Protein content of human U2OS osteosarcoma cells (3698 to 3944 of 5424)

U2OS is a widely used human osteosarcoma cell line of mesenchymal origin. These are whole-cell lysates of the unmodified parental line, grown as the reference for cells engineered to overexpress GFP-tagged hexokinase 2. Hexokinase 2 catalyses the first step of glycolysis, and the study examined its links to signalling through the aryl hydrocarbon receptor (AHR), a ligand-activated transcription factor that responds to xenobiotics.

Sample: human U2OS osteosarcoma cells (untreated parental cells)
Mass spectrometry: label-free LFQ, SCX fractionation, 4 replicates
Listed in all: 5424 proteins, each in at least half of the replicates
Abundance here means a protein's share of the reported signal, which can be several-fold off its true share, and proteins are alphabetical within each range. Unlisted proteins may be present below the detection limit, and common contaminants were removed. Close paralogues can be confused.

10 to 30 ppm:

| gene name | protein name |
| --- | --- |
| ABT1 | Activator of basal transcription 1 |
| ACOT13 | Acyl-coenzyme A thioesterase 13 |
| AKT1 | RAC-alpha serine/threonine-protein kinase |
| ARG2 | Arginase-2, mitochondrial |
| ARMC10 | Armadillo repeat-containing protein 10 |
| C19orf25 | UPF0449 protein C19orf25 |
| CA2 | Carbonic anhydrase 2 |
| CENPM | Centromere protein M |
| CSNK1D | Casein kinase I isoform delta |
| DHX33 | ATP-dependent RNA helicase DHX33 |
| DNAAF10 | Dynein axonemal assembly factor 10 |
| DNAJC1 | DnaJ homolog subfamily C member 1 |
| DOCK1 | Dedicator of cytokinesis protein 1 |
| DOCK10 | Dedicator of cytokinesis protein 10 |
| ECSIT | Evolutionarily conserved signaling intermediate in Toll pathway, mitochondrial |
| EP400 | E1A-binding protein p400 |
| FLVCR1 | Choline/ethanolamine transporter FLVCR1 |
| FMNL1 | Formin-like protein 1 |
| FNBP1 | Formin-binding protein 1 |
| GCFC2 | Intron Large complex component GCFC2 |
| GTF2H2C/GTF2H2 | General transcription factor IIH subunit 2-like protein |
| HAUS3 | HAUS augmin-like complex subunit 3 |
| KATNAL1 | Katanin p60 ATPase-containing subunit A-like 1 |
| LAMB1 | Laminin subunit beta-1 |
| LEO1 | RNA polymerase-associated protein LEO1 |
| LNPK | Endoplasmic reticulum junction formation protein lunapark |
| MAP2K7 | Dual specificity mitogen-activated protein kinase kinase 7 |
| MARK2 | Serine/threonine-protein kinase MARK2 |
| MEN1 | Menin |
| METTL3 | N(6)-adenosine-methyltransferase catalytic subunit METTL3 |
| MIER1 | Mesoderm induction early response protein 1 |
| MKLN1 | Muskelin |
| MRI1 | Methylthioribose-1-phosphate isomerase |
| NAB2 | NGFI-A-binding protein 2 |
| NCDN | Neurochondrin |
| NDUFB4 | NADH dehydrogenase [ubiquinone] 1 beta subcomplex subunit 4 |
| NDUFC2 | NADH dehydrogenase [ubiquinone] 1 subunit C2 |
| NFATC2IP | NFATC2-interacting protein |
| NIF3L1 | NIF3-like protein 1 |
| OSTF1 | Osteoclast-stimulating factor 1 |
| PIGT | GPI-anchor transamidase component PIGT |
| PPIG | Peptidyl-prolyl cis-trans isomerase G |
| RAB12 | Ras-related protein Rab-12 |
| RDH14 | Retinol dehydrogenase 14 |
| RECQL5 | ATP-dependent DNA helicase Q5 |
| RSRC1 | Serine/Arginine-related protein 53 |
| RUSF1 | RUS family member 1 |
| SAMD9 | Sterile alpha motif domain-containing protein 9 |
| SELENOS | Selenoprotein S |
| SLC19A1 | Reduced folate transporter |
| SMAD4 | Mothers against decapentaplegic homolog 4 |
| SNX15 | Sorting nexin-15 |
| SOWAHC | Ankyrin repeat domain-containing protein SOWAHC |
| STX6 | Syntaxin-6 |
| TGFB1 | Transforming growth factor beta-1 proprotein |
| TRAFD1 | TRAF-type zinc finger domain-containing protein 1 |
| UBE2R2 | Ubiquitin-conjugating enzyme E2 R2 |
| UEVLD | Ubiquitin-conjugating enzyme E2 variant 3 |
| USP22 | Ubiquitin carboxyl-terminal hydrolase 22 |
| VPS51 | Vacuolar protein sorting-associated protein 51 homolog |
| ZNF593 | Zinc finger protein 593 |

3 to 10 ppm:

| gene | protein name |
| --- | --- |
| ABCB10 | ATP-binding cassette sub-family B member 10, mitochondrial |
| AFG2B | ATPase family gene 2 protein homolog B |
| AFTPH | Aftiphilin |
| AKAP9 | A-kinase anchor protein 9 |
| ALDH4A1 | Delta-1-pyrroline-5-carboxylate dehydrogenase, mitochondrial |
| ALG1 | Chitobiosyldiphosphodolichol beta-mannosyltransferase |
| ALMS1 | Centrosome-associated protein ALMS1 |
| AMDHD2 | N-acetylglucosamine-6-phosphate deacetylase |
| AP2S1 | AP-2 complex subunit sigma |
| ARFIP1 | Arfaptin-1 |
| ARFIP2 | Arfaptin-2 |
| ARHGAP18 | Rho GTPase-activating protein 18 |
| ARHGEF10 | Rho guanine nucleotide exchange factor 10 |
| ARID2 | AT-rich interactive domain-containing protein 2 |
| ARMH3 | Armadillo-like helical domain-containing protein 3 |
| ARNT | Aryl hydrocarbon receptor nuclear translocator |
| ATE1 | Arginyl-tRNA--protein transferase 1 |
| ATP11A | Phospholipid-transporting ATPase IH |
| ATR | Serine/threonine-protein kinase ATR |
| BCL10 | B-cell lymphoma/leukemia 10 |
| BCL2L1 | Bcl-2-like protein 1 |
| BCL9L | B-cell CLL/lymphoma 9-like protein |
| BLTP3A | Bridge-like lipid transfer protein family member 3A |
| C2orf49 | Ashwin |
| CAMSAP2 | Calmodulin-regulated spectrin-associated protein 2 |
| CCDC59 | Thyroid transcription factor 1-associated protein 26 |
| CCDC91 | Coiled-coil domain-containing protein 91 |
| CCDC9B | Coiled-coil domain-containing protein 9B |
| CCNT1 | Cyclin-T1 |
| CDC34 | Ubiquitin-conjugating enzyme E2 R1 |
| CDKAL1 | Threonylcarbamoyladenosine tRNA methylthiotransferase |
| CGGBP1 | CGG triplet repeat-binding protein 1 |
| CHM | Rab proteins geranylgeranyltransferase component A 1 |
| CHMP2B | Charged multivesicular body protein 2b |
| COQ8B | Atypical kinase COQ8B, mitochondrial |
| COX6B1 | Cytochrome c oxidase subunit 6B1 |
| CSNK1G2/CSNK1G3/CSNK1G1 | Casein kinase I isoform gamma-2 |
| CTSA | Lysosomal protective protein |
| CTSC | Dipeptidyl peptidase 1 |
| DAG1 | Dystroglycan 1 |
| DCK | Deoxycytidine kinase |
| DDX41 | Probable ATP-dependent RNA helicase DDX41 |
| DGUOK | Deoxyguanosine kinase, mitochondrial |
| DHPS | Deoxyhypusine synthase |
| DIS3L2 | DIS3-like exonuclease 2 |
| DNAJB6 | DnaJ homolog subfamily B member 6 |
| DNAJC17 | DnaJ homolog subfamily C member 17 |
| DOK1 | Docking protein 1 |
| DUSP12 | Dual specificity protein phosphatase 12 |
| ECD | Protein ecdysoneless homolog |
| EDRF1 | Erythroid differentiation-related factor 1 |
| EGFR | Epidermal growth factor receptor |
| EGLN1 | Egl nine homolog 1 |
| ELP5 | Elongator complex protein 5 |
| ERCC4 | DNA repair endonuclease XPF |
| EXOC8 | Exocyst complex component 8 |
| F8A1 | 40-kDa huntingtin-associated protein |
| FAM107B | Protein FAM107B |
| FBXO11 | F-box only protein 11 |
| FBXO7 | F-box only protein 7 |
| FBXW11 | F-box/WD repeat-containing protein 11 |
| GEMIN2 | Gem-associated protein 2 |
| GGCX | Vitamin K-dependent gamma-carboxylase |
| GM2A | Ganglioside GM2 activator |
| GOPC | Golgi-associated PDZ and coiled-coil motif-containing protein |
| GPR107 | Protein GPR107 |
| GSTT1 | Glutathione S-transferase theta-1 |
| GTSE1 | G2 and S phase-expressed protein 1 |
| GUK1 | Guanylate kinase |
| HAUS5 | HAUS augmin-like complex subunit 5 |
| HDDC2 | 5'-deoxynucleotidase HDDC2 |
| HECTD3 | E3 ubiquitin-protein ligase HECTD3 |
| HIRIP3 | HIRA-interacting protein 3 |
| HMCES | Abasic site processing protein HMCES |
| IBA57 | Iron-sulfur cluster assembly factor IBA57, mitochondrial |
| IRF2BPL | Probable E3 ubiquitin-protein ligase IRF2BPL |
| ITCH | E3 ubiquitin-protein ligase Itchy homolog |
| ITGB4 | Integrin beta-4 |
| JAGN1 | Protein jagunal homolog 1 |
| KIF14 | Kinesin-like protein KIF14 |
| KYAT1 | Kynurenine--oxoglutarate transaminase 1 |
| LDLR | Low-density lipoprotein receptor |
| LIMCH1 | LIM and calponin homology domains-containing protein 1 |
| MAP4K2 | Mitogen-activated protein kinase kinase kinase kinase 2 |
| METTL13 | eEF1A lysine and N-terminal methyltransferase |
| MFF | Mitochondrial fission factor |
| MFSD5 | Molybdate-anion transporter |
| MICU1 | Calcium uptake protein 1, mitochondrial |
| MIOS | GATOR2 complex protein MIOS |
| MRPL27 | Large ribosomal subunit protein bL27m |
| MRPS21 | Small ribosomal subunit protein bS21m |
| MTFP1 | Mitochondrial fission process protein 1 |
| MTFR1L | Mitochondrial fission regulator 1-like |
| MXRA7 | Matrix-remodeling-associated protein 7 |
| NBEAL2 | Neurobeachin-like protein 2 |
| NDUFB7 | NADH dehydrogenase [ubiquinone] 1 beta subcomplex subunit 7 |
| NECAP2 | Adaptin ear-binding coat-associated protein 2 |
| NEPRO | Nucleolus and neural progenitor protein |
| NFS1 | Cysteine desulfurase |
| NSMCE2 | E3 SUMO-protein ligase NSE2 |
| OBSL1 | Obscurin-like protein 1 |
| OCLN | Occludin |
| OPTN | Optineurin |
| ORC2 | Origin recognition complex subunit 2 |
| ORC6 | Origin recognition complex subunit 6 |
| PANK2 | Pantothenate kinase 2, mitochondrial |
| PARP2 | Poly [ADP-ribose] polymerase 2 |
| PDRG1 | p53 and DNA damage-regulated protein 1 |
| PDXP | Chronophin |
| PHACTR4 | Phosphatase and actin regulator 4 |
| PHLDA3 | Pleckstrin homology-like domain family A member 3 |
| PLCH1 | 1-phosphatidylinositol 4,5-bisphosphate phosphodiesterase eta-1 |
| PNISR | Arginine/serine-rich protein PNISR |
| POLB | DNA polymerase beta |
| POLR2J3/POLR2J2/POLR2J | DNA-directed RNA polymerase II subunit RPB11-b2 |
| POLR3E | DNA-directed RNA polymerase III subunit RPC5 |
| PRPF38A | Pre-mRNA-splicing factor 38A |
| PRPF39 | Pre-mRNA-processing factor 39 |
| PTP4A2 | Protein tyrosine phosphatase type IVA 2 |
| PUDP | Pseudouridine-5'-phosphatase |
| RAB31 | Ras-related protein Rab-31 |
| RAD51 | DNA repair protein RAD51 homolog 1 |
| RAD51AP1 | RAD51-associated protein 1 |
| RBM33 | RNA-binding protein 33 |
| RELL1 | RELT-like protein 1 |
| REXO4 | RNA exonuclease 4 |
| RFTN1 | Raftlin |
| SCARB1 | Scavenger receptor class B member 1 |
| SCLY | Selenocysteine lyase |
| SCO1 | Protein SCO1 homolog, mitochondrial |
| SDCBP | Syntenin-1 |
| SETD2 | Histone-lysine N-methyltransferase SETD2 |
| SIRT6 | NAD-dependent protein deacylase sirtuin-6 |
| SIX4 | Homeobox protein SIX4 |
| SLC30A7 | Zinc transporter 7 |
| SLC35F6 | Solute carrier family 35 member F6 |
| SLC7A2 | Cationic amino acid transporter 2 |
| SPDL1 | Protein Spindly |
| SSH3 | Protein phosphatase Slingshot homolog 3 |
| SSU72 | RNA polymerase II subunit A C-terminal domain phosphatase SSU72 |
| STOM | Stomatin |
| SYF2 | Pre-mRNA-splicing factor SYF2 |
| TAF10 | Transcription initiation factor TFIID subunit 10 |
| TAF4 | Transcription initiation factor TFIID subunit 4 |
| TARS2 | Threonine--tRNA ligase, mitochondrial |
| TAX1BP1 | Tax1-binding protein 1 |
| TBC1D10B | TBC1 domain family member 10B |
| TBC1D2B | TBC1 domain family member 2B |
| TGFBI | Transforming growth factor-beta-induced protein ig-h3 |
| THG1L | Probable tRNA(His) guanylyltransferase |
| TLK2 | Serine/threonine-protein kinase tousled-like 2 |
| TMEM128 | Transmembrane protein 128 |
| TMEM201 | Transmembrane protein 201 |
| TMTC3 | Protein O-mannosyl-transferase TMTC3 |
| TMUB1 | Transmembrane and ubiquitin-like domain-containing protein 1 |
| TRAPPC2L | Trafficking protein particle complex subunit 2-like protein |
| TRIM5 | Tripartite motif-containing protein 5 |
| TRIP4 | Activating signal cointegrator 1 |
| TRMT2A | tRNA (uracil-5-)-methyltransferase homolog A |
| TSC22D4 | TSC22 domain family protein 4 |
| TTC12 | Tetratricopeptide repeat protein 12 |
| TTI1 | TELO2-interacting protein 1 homolog |
| TUBGCP4 | Gamma-tubulin complex component 4 |
| TXN2 | Thioredoxin, mitochondrial |
| UBXN6 | UBX domain-containing protein 6 |
| UIMC1 | BRCA1-A complex subunit RAP80 |
| USE1 | Vesicle transport protein USE1 |
| USP8 | Ubiquitin carboxyl-terminal hydrolase 8 |
| VAT1L | Synaptic vesicle membrane protein VAT-1 homolog-like |
| VPS13A | Intermembrane lipid transfer protein VPS13A |
| VPS37C | Vacuolar protein sorting-associated protein 37C |
| VPS53 | Vacuolar protein sorting-associated protein 53 homolog |
| WASHC3 | WASH complex subunit 3 |
| WWP2 | NEDD4-like E3 ubiquitin-protein ligase WWP2 |
| XPC | DNA repair protein complementing XP-C cells |
| XPNPEP3 | Xaa-Pro aminopeptidase 3 |
| YJU2 | Splicing factor YJU2 |
| ZBTB11 | Zinc finger and BTB domain-containing protein 11 |
| ZC3HAV1L | Zinc finger CCCH-type antiviral protein 1-like |
| ZFAND5 | AN1-type zinc finger protein 5 |
| ZFC3H1 | Zinc finger C3H1 domain-containing protein |
| ZMYM2 | Zinc finger MYM-type protein 2 |
| ZNF316 | Zinc finger protein 316 |
| ZNF609 | Zinc finger protein 609 |
| ZNG1A/ZNG1C/ZNG1B/… | Zinc-regulated GTPase metalloprotein activator 1A |
| ZNHIT2 | Zinc finger HIT domain-containing protein 2 |